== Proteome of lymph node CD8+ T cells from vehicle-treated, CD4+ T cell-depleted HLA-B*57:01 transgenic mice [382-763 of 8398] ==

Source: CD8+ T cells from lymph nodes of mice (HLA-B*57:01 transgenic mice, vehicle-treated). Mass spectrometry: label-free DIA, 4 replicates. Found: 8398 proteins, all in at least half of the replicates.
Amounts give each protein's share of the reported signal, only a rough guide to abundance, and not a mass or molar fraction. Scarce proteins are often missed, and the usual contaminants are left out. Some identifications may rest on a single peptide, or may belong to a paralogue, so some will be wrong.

gene	protein_id	description	amount (ppm)
Arhgef1	Q61210	Rho guanine nucleotide exchange factor 1	270
Tmsb4x	P20065	Thymosin beta-4	270
Cox6b1	P56391	Cytochrome c oxidase subunit 6B1	270
Tubb3	Q9ERD7	Tubulin beta-3 chain	260
Cd8a	P01731	T-cell surface glycoprotein CD8 alpha chain	260
Rcc1	Q8VE37	Regulator of chromosome condensation	260
Rps12	P63323	Small ribosomal subunit protein eS12	260
Cyrib	Q921M7	CYFIP-related Rac1 interactor B	260
Sec61a1	P61620	Protein transport protein Sec61 subunit alpha isoform 1	260
Bag5	Q8CI32	BAG family molecular chaperone regulator 5	260
Eef1d	P57776	Elongation factor 1-delta	260
Slc25a12	Q8BH59	Electrogenic aspartate/glutamate antiporter SLC25A12, mitochondrial	260
Mthfd1	Q922D8	C-1-tetrahydrofolate synthase, cytoplasmic	260
Prpf19	Q99KP6	Pre-mRNA-processing factor 19	250
Atp5mj	P56379	ATP synthase F(0) complex subunit j, mitochondrial	250
Hnrnpa1	P49312	Heterogeneous nuclear ribonucleoprotein A1	250
Pgm2	Q7TSV4	Phosphopentomutase	250
Alb	P07724	Albumin	250
Cdc42	P60766	Cell division control protein 42 homolog	250
Mbnl1	Q9JKP5	Muscleblind-like protein 1	250
Nup210	Q9QY81	Nuclear pore membrane glycoprotein 210	250
Phb2	O35129	Prohibitin-2	250
Rps6	P62754	Small ribosomal subunit protein eS6	250
Dhx9	O70133	ATP-dependent RNA helicase A	250
Sptbn1	Q62261	Spectrin beta chain, non-erythrocytic 1	250
Prkcsh	O08795	Glucosidase 2 subunit beta	250
Dcps	Q9DAR7	m7GpppX diphosphatase	240
Cept1	Q8BGS7	Choline/ethanolaminephosphotransferase 1	240
Cyb5a	P56395	Cytochrome b5	240
Pgls	Q9CQ60	6-phosphogluconolactonase	240
Cct5	P80316	T-complex protein 1 subunit epsilon	240
Eif3g	Q9Z1D1	Eukaryotic translation initiation factor 3 subunit G	240
Gdi2	Q61598	Rab GDP dissociation inhibitor beta	240
Nolc1	E9Q5C9	Nucleolar and coiled-body phosphoprotein 1	240
Tcof1	O08784	Treacle protein	240
Cmas	Q99KK2	N-acylneuraminate cytidylyltransferase	240
Cct6a	P80317	T-complex protein 1 subunit zeta	240
Atp5f1e	P56382	ATP synthase F(1) complex subunit epsilon, mitochondrial	240
Atp5pb	Q9CQQ7	ATP synthase peripheral stalk subunit b, mitochondrial	240
Lck	P06240	Proto-oncogene tyrosine-protein kinase LCK	240
Zyx	Q62523	Zyxin	240
Wipf1	Q8K1I7	WAS/WASL-interacting protein family member 1	240
Idh3a	Q9D6R2	Isocitrate dehydrogenase [NAD] subunit alpha, mitochondrial	240
Rplp2	P99027	Large ribosomal subunit protein P2	240
Sars1	P26638	Serine--tRNA ligase, cytoplasmic	240
Tsn	Q62348	Translin	240
Pa2g4	P50580	Proliferation-associated protein 2G4	240
Nsfl1c	Q9CZ44	NSFL1 cofactor p47	240
Psap	Q61207	Prosaposin	240
Psma7	Q9Z2U0	Proteasome subunit alpha type-7	230
Vdac3	Q60931	Non-selective voltage-gated ion channel VDAC3	230
Ndufs3	Q9DCT2	NADH dehydrogenase [ubiquinone] iron-sulfur protein 3, mitochondrial	230
Trnt1	Q8K1J6	CCA tRNA nucleotidyltransferase 1, mitochondrial	230
Npc2	Q9Z0J0	NPC intracellular cholesterol transporter 2	230
Supt16h	Q920B9	FACT complex subunit SPT16	230
Rpl17	Q9CPR4	Large ribosomal subunit protein uL22	230
Thoc6	Q5U4D9	THO complex subunit 6 homolog	230
Vasp	P70460	Vasodilator-stimulated phosphoprotein	230
Slc25a4	P48962	ADP/ATP translocase 1	230
Hp1bp3	Q3TEA8	Heterochromatin protein 1-binding protein 3	230
Cacybp	Q9CXW3	Calcyclin-binding protein	230
Hmgb1	P63158	High mobility group protein B1	230
Bzw1	Q9CQC6	eIF5-mimic protein 2	230
Ubtf	P25976	Nucleolar transcription factor 1	230
Mri1	Q9CQT1	Methylthioribose-1-phosphate isomerase	220
Arpc5l	Q9D898	Actin-related protein 2/3 complex subunit 5-like protein	220
Ctsd	P18242	Cathepsin D	220
Srm	Q64674	Spermidine synthase	220
Rab1b	Q9D1G1	Ras-related protein Rab-1B	220
Sar1b	Q9CQC9	Small COPII coat GTPase SAR1B	220
Gnb2	P62880	Guanine nucleotide-binding protein G(I)/G(S)/G(T) subunit beta-2	220
Ywhae	P62259	14-3-3 protein epsilon	220
Acadl	P51174	Long-chain specific acyl-CoA dehydrogenase, mitochondrial	220
Cct7	P80313	T-complex protein 1 subunit eta	220
Erap1	Q9EQH2	Endoplasmic reticulum aminopeptidase 1	220
Prps1	Q9D7G0	Ribose-phosphate pyrophosphokinase 1	220
Ogdh	Q60597	2-oxoglutarate dehydrogenase complex component E1	220
Top2b	Q64511	DNA topoisomerase 2-beta	210
Tap1	P21958	Antigen peptide transporter 1	210
Psmb3	Q9R1P1	Proteasome subunit beta type-3	210
Cpsf6	Q6NVF9	Cleavage and polyadenylation specificity factor subunit 6	210
Eif3c	Q8R1B4	Eukaryotic translation initiation factor 3 subunit C	210
Suclg1	Q9WUM5	Succinate--CoA ligase [ADP/GDP-forming] subunit alpha, mitochondrial	210
Sdhb	Q9CQA3	Succinate dehydrogenase [ubiquinone] iron-sulfur subunit, mitochondrial	210
Eif3e	P60229	Eukaryotic translation initiation factor 3 subunit E	210
Pgd	Q9DCD0	6-phosphogluconate dehydrogenase, decarboxylating	210
Fubp1	Q91WJ8	Far upstream element-binding protein 1	210
Psmb2	Q9R1P3	Proteasome subunit beta type-2	210
Safb	D3YXK2	Scaffold attachment factor B1	210
Pfkp	Q9WUA3	ATP-dependent 6-phosphofructokinase, platelet type	210
Prpf8	Q99PV0	Pre-mRNA-processing-splicing factor 8	210
Ikzf1	Q03267	DNA-binding protein Ikaros	210
Cand1	Q6ZQ38	Cullin-associated NEDD8-dissociated protein 1	210
Raly	Q64012	RNA-binding protein Raly	210
Nap1l4	Q78ZA7	Nucleosome assembly protein 1-like 4	200
Aldh9a1	Q9JLJ2	4-trimethylaminobutyraldehyde dehydrogenase	200
Nop10	Q9CQS2	H/ACA ribonucleoprotein complex subunit 3	200
Evl	P70429	Ena/VASP-like protein	200
Itch	Q8C863	E3 ubiquitin-protein ligase Itchy	200
Mta2	Q9R190	Metastasis-associated protein MTA2	200
Esd	Q9R0P3	S-formylglutathione hydrolase	200
Me2	Q99KE1	NAD-dependent malic enzyme, mitochondrial	200
Anxa11	P97384	Annexin A11	200
Snrnp200	Q6P4T2	U5 small nuclear ribonucleoprotein 200 kDa helicase	200
Eftud2	O08810	116 kDa U5 small nuclear ribonucleoprotein component	200
Rbm8a	Q9CWZ3	RNA-binding protein 8A	200
Ppp1ca	P62137	Serine/threonine-protein phosphatase PP1-alpha catalytic subunit	200
Gatd3	Q9D172	Glutamine amidotransferase-like class 1 domain-containing protein 3, mitochondrial	200
Znf207	Q9JMD0	BUB3-interacting and GLEBS motif-containing protein ZNF207	200
Dock2	Q8C3J5	Dedicator of cytokinesis protein 2	200
Hadh	Q61425	Hydroxyacyl-coenzyme A dehydrogenase, mitochondrial	200
Atp5pd	Q9DCX2	ATP synthase peripheral stalk subunit d, mitochondrial	200
Copb1	Q9JIF7	Coatomer subunit beta	200
Mapk1	P63085	Mitogen-activated protein kinase 1	200
Ddost	O54734	Dolichyl-diphosphooligosaccharide--protein glycosyltransferase 48 kDa subunit	190
Vars1	Q9Z1Q9	Valine--tRNA ligase	190
Eif3a	P23116	Eukaryotic translation initiation factor 3 subunit A	190
Rpl28	P41105	Large ribosomal subunit protein eL28	190
S100a13	P97352	Protein S100-A13	190
Spn	P15702	Leukosialin	190
Rab7a	P51150	Ras-related protein Rab-7a	190
H2-Q7/H2-Q9	P14429	H-2 class I histocompatibility antigen, Q7 alpha chain	190
P01852	P01852	T-cell receptor beta-1 chain C region	190
Hm13	Q9D8V0	Signal peptide peptidase	190
Myg1	Q9JK81	MYG1 exonuclease	190
Sun2	Q8BJS4	SUN domain-containing protein 2	190
Rsl1d1	Q8BVY0	Ribosomal L1 domain-containing protein 1	190
Pdia4	P08003	Protein disulfide-isomerase A4	190
Psmc4	P54775	26S proteasome regulatory subunit 6B	190
Ruvbl2	Q9WTM5	RuvB-like 2	190
Tcea1	P10711	Transcription elongation factor A protein 1	180
Hdgfl3	Q9JMG7	Hepatoma-derived growth factor-related protein 3	180
Arhgap1	Q5FWK3	Rho GTPase-activating protein 1	180
St13	Q99L47	Hsc70-interacting protein	180
Hpcal1	P62748	Hippocalcin-like protein 1	180
Ube2l3	P68037	Ubiquitin-conjugating enzyme E2 L3	180
Elmo1	Q8BPU7	Engulfment and cell motility protein 1	180
Gm2a	Q60648	Ganglioside GM2 activator	180
Snrpa1	P57784	U2 small nuclear ribonucleoprotein A'	180
Arl8b	Q9CQW2	ADP-ribosylation factor-like protein 8B	180
Tgtp2/Tgtp1	Q3T9E4	T-cell-specific guanine nucleotide triphosphate-binding protein 2	180
Ndufa5	Q9CPP6	NADH dehydrogenase [ubiquinone] 1 alpha subcomplex subunit 5	180
Ebp	P70245	3-beta-hydroxysteroid-Delta(8),Delta(7)-isomerase	180
Xrn2	Q9DBR1	5'-3' exoribonuclease 2	180
Eif3b	Q8JZQ9	Eukaryotic translation initiation factor 3 subunit B	180
Smu1	Q3UKJ7	WD40 repeat-containing protein SMU1	180
Dnaja1	P63037	DnaJ homolog subfamily A member 1	180
Mybbp1a	Q7TPV4	Myb-binding protein 1A	180
Pycard	Q9EPB4	Apoptosis-associated speck-like protein containing a CARD	180
Mndal	D0QMC3	Myeloid cell nuclear differentiation antigen-like protein	180
Hba	P01942	Hemoglobin subunit alpha	180
Snrpa	Q62189	U1 small nuclear ribonucleoprotein A	180
Ppih	Q9D868	Peptidyl-prolyl cis-trans isomerase H	180
Chd4	Q6PDQ2	Chromodomain-helicase-DNA-binding protein 4	180
Eprs1	Q8CGC7	Bifunctional glutamate/proline--tRNA ligase	180
Ap1m1	P35585	AP-1 complex subunit mu-1	180
Itgal	P24063	Integrin alpha-L	170
Rbm3	O89086	RNA-binding protein 3	170
Dars1	Q922B2	Aspartate--tRNA ligase, cytoplasmic	170
Psma2	P49722	Proteasome subunit alpha type-2	170
Vma21	Q78T54	Vacuolar ATPase assembly integral membrane protein Vma21	170
Actl6a	Q9Z2N8	Actin-like protein 6A	170
Ndufb10	Q9DCS9	NADH dehydrogenase [ubiquinone] 1 beta subcomplex subunit 10	170
Dnm2	P39054	Dynamin-2	170
Vapa	Q9WV55	Vesicle-associated membrane protein-associated protein A	170
Sf3a3	Q9D554	Splicing factor 3A subunit 3	170
Hk1	P17710	Hexokinase-1	170
Psma5	Q9Z2U1	Proteasome subunit alpha type-5	170
Tcerg1	Q8CGF7	Transcription elongation regulator 1	170
Idh3g	P70404	Isocitrate dehydrogenase [NAD] subunit gamma 1, mitochondrial	170
Lcp2	Q60787	Lymphocyte cytosolic protein 2	170
Snd1	Q78PY7	Staphylococcal nuclease domain-containing protein 1	170
Ctsc	P97821	Dipeptidyl peptidase 1	170
Ppa1	Q9D819	Inorganic pyrophosphatase	170
Hyou1	Q9JKR6	Hypoxia up-regulated protein 1	170
Immt	Q8CAQ8	MICOS complex subunit Mic60	170
Pdcd4	Q61823	Programmed cell death protein 4	170
Ndufb11	O09111	NADH dehydrogenase [ubiquinone] 1 beta subcomplex subunit 11, mitochondrial	170
Aldh18a1	Q9Z110	Delta-1-pyrroline-5-carboxylate synthase	170
Ssrp1	Q08943	FACT complex subunit SSRP1	170
Snrpg	P62309	Small nuclear ribonucleoprotein G	170
Eif2s3x	Q9Z0N1	Eukaryotic translation initiation factor 2 subunit 3, X-linked	170
Pak2	Q8CIN4	Serine/threonine-protein kinase PAK 2	160
Nudt21	Q9CQF3	Cleavage and polyadenylation specificity factor subunit 5	160
Rpn1	Q91YQ5	Dolichyl-diphosphooligosaccharide--protein glycosyltransferase subunit 1	160
Sarnp	Q9D1J3	SAP domain-containing ribonucleoprotein	160
Selenoh	Q3UQA7	Selenoprotein H	160
Cstb	Q62426	Cystatin-B	160
Rgs10	Q9CQE5	Regulator of G-protein signaling 10	160
Fmnl1	Q9JL26	Formin-like protein 1	160
Hspa4	Q61316	Heat shock 70 kDa protein 4	160
Snrnp40	Q6PE01	U5 small nuclear ribonucleoprotein 40 kDa protein	160
Tapbp	Q9R233	Tapasin	160
Stk4	Q9JI11	Serine/threonine-protein kinase 4	160
Ehd3	Q9QXY6	EH domain-containing protein 3	160
Api5	O35841	Apoptosis inhibitor 5	160
Opa1	P58281	Dynamin-like GTPase OPA1, mitochondrial	160
Cdc5l	Q6A068	Cell division cycle 5-like protein	160
Sucla2	Q9Z2I9	Succinate--CoA ligase [ADP-forming] subunit beta, mitochondrial	160
Ubxn2b	Q0KL01	UBX domain-containing protein 2B	160
Erh	P84089	Enhancer of rudimentary homolog	160
Scp2	P32020	Sterol carrier protein 2	160
Tnfaip8l1	Q8K288	Tumor necrosis factor alpha-induced protein 8-like protein 1	160
Ndufs2	Q91WD5	NADH dehydrogenase [ubiquinone] iron-sulfur protein 2, mitochondrial	160
Gfus	P23591	GDP-L-fucose synthase	160
Atp5f1c	Q91VR2	ATP synthase F(1) complex subunit gamma, mitochondrial	160
Pdia6	Q922R8	Protein disulfide-isomerase A6	160
Sae1	Q9R1T2	SUMO-activating enzyme subunit 1	160
Gsn	P13020	Gelsolin	160
Echs1	Q8BH95	Enoyl-CoA hydratase, mitochondrial	150
Csnk2b	P67871	Casein kinase II subunit beta	150
Psmd11	Q8BG32	26S proteasome non-ATPase regulatory subunit 11	150
Ssr1	Q9CY50	Translocon-associated protein subunit alpha	150
Prmt1	Q9JIF0	Protein arginine N-methyltransferase 1	150
Gtpbp4	Q99ME9	GTP-binding protein 4	150
Grb2	Q60631	Growth factor receptor-bound protein 2	150
Rprd1b	Q9CSU0	Regulation of nuclear pre-mRNA domain-containing protein 1B	150
Eif4a1	P60843	Eukaryotic initiation factor 4A-I	150
Usp39	Q3TIX9	Ubiquitin carboxyl-terminal hydrolase 39	150
Mcm5	P49718	DNA replication licensing factor MCM5	150
Oxct1	Q9D0K2	Succinyl-CoA:3-ketoacid coenzyme A transferase 1, mitochondrial	150
Paics	Q9DCL9	Bifunctional phosphoribosylaminoimidazole carboxylase/phosphoribosylaminoimidazole succinocarboxamide synthetase	150
Ppp4c	P97470	Serine/threonine-protein phosphatase 4 catalytic subunit	150
Cmpk1	Q9DBP5	UMP-CMP kinase	150
Ttr	P07309	Transthyretin	150
Lsm4	Q9QXA5	U6 snRNA-associated Sm-like protein LSm4	150
Coro1b	Q9WUM3	Coronin-1B	150
Hprt1	P00493	Hypoxanthine-guanine phosphoribosyltransferase	150
Cisd2	Q9CQB5	CDGSH iron-sulfur domain-containing protein 2	150
Vdac1	Q60932	Non-selective voltage-gated ion channel VDAC1	150
Mapre1	Q61166	Microtubule-associated protein RP/EB family member 1	150
Add1	Q9QYC0	Alpha-adducin	150
Smc1a	Q9CU62	Structural maintenance of chromosomes protein 1A	150
Vav1	P27870	Proto-oncogene vav	150
Snrpb2	Q9CQI7	U2 small nuclear ribonucleoprotein B''	150
Pdcd10	Q8VE70	Programmed cell death protein 10	150
Gart	Q64737	Trifunctional purine biosynthetic protein adenosine-3	150
Dnaja2	Q9QYJ0	DnaJ homolog subfamily A member 2	150
Rbm25	B2RY56	RNA-binding protein 25	150
Lmnb2	P21619	Lamin-B2	150
Cyb5b	Q9CQX2	Cytochrome b5 type B	150
Pabpn1	Q8CCS6	Polyadenylate-binding protein 2	150
Rpa1	Q8VEE4	Replication protein A 70 kDa DNA-binding subunit	150
Ndufs4	Q9CXZ1	NADH dehydrogenase [ubiquinone] iron-sulfur protein 4, mitochondrial	150
Pdcd6ip	Q9WU78	Programmed cell death 6-interacting protein	150
Nasp	Q99MD9	Nuclear autoantigenic sperm protein	150
Pmm2	Q9Z2M7	Phosphomannomutase 2	150
Arpp19	P56212	cAMP-regulated phosphoprotein 19	150
Prpsap1	Q9D0M1	Phosphoribosyl pyrophosphate synthase-associated protein 1	140
Atxn2l	Q7TQH0	Ataxin-2-like protein	140
Parp1	P11103	Poly [ADP-ribose] polymerase 1	140
Tm9sf3	Q9ET30	Transmembrane 9 superfamily member 3	140
Hsd17b10	O08756	3-hydroxyacyl-CoA dehydrogenase type-2	140
Csk	P41241	Tyrosine-protein kinase CSK	140
Kbtbd11	Q8BNW9	Kelch repeat and BTB domain-containing protein 11	140
Nars1	Q8BP47	Asparagine--tRNA ligase, cytoplasmic	140
Ndufa13	Q9ERS2	NADH dehydrogenase [ubiquinone] 1 alpha subcomplex subunit 13	140
Fkbp2	P45878	Peptidyl-prolyl cis-trans isomerase FKBP2	140
Ap1b1	O35643	AP-1 complex subunit beta-1	140
Gmfg	Q9ERL7	Glia maturation factor gamma	140
Pafah1b1	P63005	Platelet-activating factor acetylhydrolase IB subunit beta	140
Kars1	Q99MN1	Lysine--tRNA ligase	140
Arhgap45	Q3TBD2	Rho GTPase-activating protein 45	140
Arhgef6	Q8K4I3	Rho guanine nucleotide exchange factor 6	140
Rhog	P84096	Rho-related GTP-binding protein RhoG	140
Numa1	E9Q7G0	Nuclear mitotic apparatus protein 1	140
Mtpn	P62774	Myotrophin	140
Sf3b5	Q923D4	Splicing factor 3B subunit 5	140
Itgb2	P11835	Integrin beta-2	140
Ddx1	Q91VR5	ATP-dependent RNA helicase DDX1	140
Ufm1	P61961	Ubiquitin-fold modifier 1	140
Mat2b	Q99LB6	Methionine adenosyltransferase 2 subunit beta	140
Mcm7	Q61881	DNA replication licensing factor MCM7	140
Aimp1	P31230	Aminoacyl tRNA synthase complex-interacting multifunctional protein 1	140
Copb2	O55029	Coatomer subunit beta'	140
Sf3b1	Q99NB9	Splicing factor 3B subunit 1	140
Capn1	O35350	Calpain-1 catalytic subunit	140
Luc7l2	Q7TNC4	Putative RNA-binding protein Luc7-like 2	140
Eif3i	Q9QZD9	Eukaryotic translation initiation factor 3 subunit I	140
Glod4	Q9CPV4	Glyoxalase domain-containing protein 4	140
Apeh	Q8R146	Acylamino-acid-releasing enzyme	140
H1-0	P10922	Histone H1.0	130
Mcpt3	P21843	Mast cell protease 3	130
Lmna	P48678	Prelamin-A/C	130
Supt5h	O55201	Transcription elongation factor SPT5	130
Ruvbl1	P60122	RuvB-like 1	130
Ndufs1	Q91VD9	NADH-ubiquinone oxidoreductase 75 kDa subunit, mitochondrial	130
Ephx1	Q9D379	Epoxide hydrolase 1	130
Fen1	P39749	Flap endonuclease 1	130
Glo1	Q9CPU0	Lactoylglutathione lyase	130
Dnajc8	Q6NZB0	DnaJ homolog subfamily C member 8	130
Sh3bp1	P55194	SH3 domain-binding protein 1	130
Ivd	Q9JHI5	Isovaleryl-CoA dehydrogenase, mitochondrial	130
Mpdu1	Q9R0Q9	Mannose-P-dolichol utilization defect 1 protein	130
Mvp	Q9EQK5	Major vault protein	130
Atp2a2	O55143	Sarcoplasmic/endoplasmic reticulum calcium ATPase 2	130
Puf60	Q3UEB3	Poly(U)-binding-splicing factor PUF60	130
Sf3b4	Q8QZY9	Splicing factor 3B subunit 4	130
Cpt1a	P97742	Carnitine O-palmitoyltransferase 1, liver isoform	130
Acsf2	Q8VCW8	Medium-chain acyl-CoA ligase ACSF2, mitochondrial	130
Atp5mg	Q9CPQ8	ATP synthase F(0) complex subunit g, mitochondrial	130
Acadm	P45952	Medium-chain specific acyl-CoA dehydrogenase, mitochondrial	130
Ppp2cb	P62715	Serine/threonine-protein phosphatase 2A catalytic subunit beta isoform	130
Chmp1b1	Q99LU0	Charged multivesicular body protein 1B1	130
Pitpna	P53810	Phosphatidylinositol transfer protein alpha isoform	130
Rab21	P35282	Ras-related protein Rab-21	130
Mtch2	Q791V5	Mitochondrial carrier homolog 2	130
Dr1	Q91WV0	Protein Dr1	130
Skp1	Q9WTX5	S-phase kinase-associated protein 1	130
Pgrmc1	O55022	Membrane-associated progesterone receptor component 1	130
Pdlim1	O70400	PDZ and LIM domain protein 1	130
Eif3f	Q9DCH4	Eukaryotic translation initiation factor 3 subunit F	130
Got1	P05201	Aspartate aminotransferase, cytoplasmic	130
Psat1	Q99K85	Phosphoserine aminotransferase	130
Txnl1	Q8CDN6	Thioredoxin-like protein 1	130
Smarcc2	Q6PDG5	SWI/SNF complex subunit SMARCC2	130
Ppp1r7	Q3UM45	Protein phosphatase 1 regulatory subunit 7	130
Ppm1g	Q61074	Protein phosphatase 1G	130
Ndufa8	Q9DCJ5	NADH dehydrogenase [ubiquinone] 1 alpha subcomplex subunit 8	130
Mecp2	Q9Z2D6	Methyl-CpG-binding protein 2	130
Jpt1	P97825	Jupiter microtubule associated homolog 1	130
Ndufa12	Q7TMF3	NADH dehydrogenase [ubiquinone] 1 alpha subcomplex subunit 12	130
Hars1	Q61035	Histidine--tRNA ligase, cytoplasmic	130
Rab2b	P59279	Ras-related protein Rab-2B	130
Gimap1	P70224	GTPase IMAP family member 1	130
Timm9	Q9WV98	Mitochondrial import inner membrane translocase subunit Tim9	130
Sec11a	Q9R0P6	Signal peptidase complex catalytic subunit SEC11A	130
Fh	P97807	Fumarate hydratase, mitochondrial	130
Eif6	O55135	Eukaryotic translation initiation factor 6	130
Rnh1	Q91VI7	Ribonuclease inhibitor	130
Parp3	Q3ULW8	Protein mono-ADP-ribosyltransferase PARP3	120
Coro7	Q9D2V7	Coronin-7	120
Arhgap25	Q8BYW1	Rho GTPase-activating protein 25	120
Rnmt	Q9D0L8	mRNA cap guanine-N(7) methyltransferase	120
Psmc5	P62196	26S proteasome regulatory subunit 8	120
Tcf7	Q00417	Transcription factor 7	120
Gstp1	P19157	Glutathione S-transferase P 1	120
Cdipt	Q8VDP6	CDP-diacylglycerol--inositol 3-phosphatidyltransferase	120
Tmod3	Q9JHJ0	Tropomodulin-3	120
Acin1	Q9JIX8	Apoptotic chromatin condensation inducer in the nucleus	120
Nmt1	O70310	Glycylpeptide N-tetradecanoyltransferase 1	120
Ddx47	Q9CWX9	Probable ATP-dependent RNA helicase DDX47	120
Themis	Q8BGW0	Protein THEMIS	120
Gpd1l	Q3ULJ0	Glycerol-3-phosphate dehydrogenase 1-like protein	120
Hcfc1	Q61191	Host cell factor 1	120
Cpne1	Q8C166	Copine-1	120
Caprin1	Q60865	Caprin-1	120
Dync1h1	Q9JHU4	Cytoplasmic dynein 1 heavy chain 1	120
Them6	Q80ZW2	Protein THEM6	120
Eif4a2	P10630	Eukaryotic initiation factor 4A-II	120
Cd5	P13379	T-cell surface glycoprotein CD5	120
Cd3e	P22646	T-cell surface glycoprotein CD3 epsilon chain	120
Hmga1	P17095	High mobility group protein HMG-I/HMG-Y	120
Pygb	Q8CI94	Glycogen phosphorylase, brain form	120
Fip1l1	Q9D824	Pre-mRNA 3'-end-processing factor FIP1	120
Rpl10	Q6ZWV3	Large ribosomal subunit protein uL16	120
Psip1	Q99JF8	PC4 and SFRS1-interacting protein	120
Sart3	Q9JLI8	Spliceosome associated factor 3, U4/U6 recycling protein	120
Sf3a1	Q8K4Z5	Splicing factor 3A subunit 1	120
Psmd13	Q9WVJ2	26S proteasome non-ATPase regulatory subunit 13	120
Hnrnpul1	Q8VDM6	Heterogeneous nuclear ribonucleoprotein U-like protein 1	120
Rbm14	Q8C2Q3	RNA-binding protein 14	120
Ipo5	Q8BKC5	Importin-5	120
Stat3	P42227	Signal transducer and activator of transcription 3	120
Eif2s1	Q6ZWX6	Eukaryotic translation initiation factor 2 subunit 1	120
Kcnab2	P62482	Voltage-gated potassium channel subunit beta-2	120
Mical1	Q8VDP3	[F-actin]-monooxygenase MICAL1	120
Xpo1	Q6P5F9	Exportin-1	120
Bcap31	Q61335	B-cell receptor-associated protein 31	120
Tmx3	Q8BXZ1	Protein disulfide-isomerase TMX3	120
Ilf3	Q9Z1X4	Interleukin enhancer-binding factor 3	120
Sec13	Q9D1M0	Protein SEC13 homolog	120
Capns1	O88456	Calpain small subunit 1	110
Uba2	Q9Z1F9	SUMO-activating enzyme subunit 2	110
Pycr2	Q922Q4	Pyrroline-5-carboxylate reductase 2	110
Ncbp1	Q3UYV9	Nuclear cap-binding protein subunit 1	110
Psmd1	Q3TXS7	26S proteasome non-ATPase regulatory subunit 1	110
Pik3cd	O35904	Phosphatidylinositol 4,5-bisphosphate 3-kinase catalytic subunit delta isoform	110
Plec	Q9QXS1	Plectin	110
Pdap1	Q3UHX2	28 kDa heat- and acid-stable phosphoprotein	110
Eif4h	Q9WUK2	Eukaryotic translation initiation factor 4H	110
Babam1	Q3UI43	BRISC and BRCA1-A complex member 1	110